Lipid species in human B-cell acute lymphoblastic leukemia cell lines

B-cell acute lymphoblastic leukemia cell lines were cultured untreated. Lipids were extracted with isopropanol and analysed by reversed-phase chromatography with targeted mass spectrometry in positive ion mode. Each sample represents a separate cell line of this leukemia type.

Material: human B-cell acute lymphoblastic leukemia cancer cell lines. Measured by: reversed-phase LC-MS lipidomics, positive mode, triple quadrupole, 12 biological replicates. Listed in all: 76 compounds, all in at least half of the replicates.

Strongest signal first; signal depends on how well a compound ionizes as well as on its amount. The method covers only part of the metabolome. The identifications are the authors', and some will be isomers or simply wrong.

PC 34:1; PC 32:1; SM 34:1;O2; PC 36:2; PC 36:1; PC 34:2; SM 40:1;O2; PC 32:0; PC 36:4; PC 38:4; PC 38:5; SM with a 22:1 acyl chain: detected in 11 of 12; PC 38:6.
PC 36:3; SM with a 24:1 acyl chain; SM 34:2;O2; LPC 20:3: detected in 11 of 12; TG 52:1: detected in 11 of 12; TG 52:2; TG 54:6: detected in 11 of 12; TG 56:6: detected in 10 of 12; PC 38:2; LPC 18:0; TG 54:2: detected in 11 of 12; TG 56:5: detected in 11 of 12; TG 58:6.
TG 58:7: detected in 11 of 12; LPC 16:0; TG 50:1; TG 54:4: detected in 11 of 12; TG 56:7: detected in 10 of 12; TG 56:8: detected in 11 of 12; TG 58:8: detected in 11 of 12; TG 54:3: detected in 11 of 12; TG 56:4: detected in 10 of 12; TG 54:5: detected in 11 of 12; PC 32:2: detected in 11 of 12; DG 34:2; TG 52:3: detected in 11 of 12.
TG 54:7: detected in 10 of 12; SM with a 14:0 acyl chain; PC 40:6; TG 50:2: detected in 11 of 12; TG 54:1: detected in 10 of 12; TG 56:3: detected in 11 of 12; LPC 20:4; TG 52:5: detected in 11 of 12; LPE 22:6; TG 52:4: detected in 11 of 12; TG 48:1: detected in 11 of 12; LPE 18:0; SM with a 24:0 acyl chain: detected in 7 of 12.
LPC 18:1; SM with a 18:1 acyl chain; TG 48:2: detected in 10 of 12; TG 50:0: detected in 10 of 12; TG 56:2: detected in 9 of 12; TG 50:3: detected in 10 of 12; CE 18:1; DG 36:1; PC 34:3: detected in 7 of 12; SM with a 18:0 acyl chain: detected in 11 of 12; TG 48:0: detected in 11 of 12; DG 34:1: detected in 10 of 12; LPE 18:1: detected in 11 of 12.
TG 46:1: detected in 8 of 12; LPE 20:4: detected in 11 of 12; LPE 16:0: detected in 10 of 12; TG 46:0: detected in 7 of 12; CE 18:2: detected in 11 of 12; CE 22:6: detected in 6 of 12; CE 16:1: detected in 10 of 12; LPC 16:1: detected in 10 of 12; DG 36:2: detected in 7 of 12; CE 16:0: detected in 9 of 12; LPC 18:2: detected in 8 of 12.

Membrane phospholipids lead the list: PC 34:1 is the strongest signal, followed by other phosphatidylcholines and the sphingomyelins SM 34:1;O2 and SM 40:1;O2. Triglycerides and lysophosphatidylcholines form a lower tier, and cholesteryl esters are weak.